GPD1 Glycerol-3-phosphate dehydrogenase, Felis catus [M3WBH7]

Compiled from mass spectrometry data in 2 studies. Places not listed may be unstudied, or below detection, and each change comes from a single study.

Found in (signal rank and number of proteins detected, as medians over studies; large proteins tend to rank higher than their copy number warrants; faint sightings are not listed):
• skeletal muscle — rank 56 of 2100 (1 study)
• adipose tissue — rank 24 of 350 (1 study)
• heart — rank 320 of 530 (1 study)
• connective tissue — rank 860 of 1800 (1 study)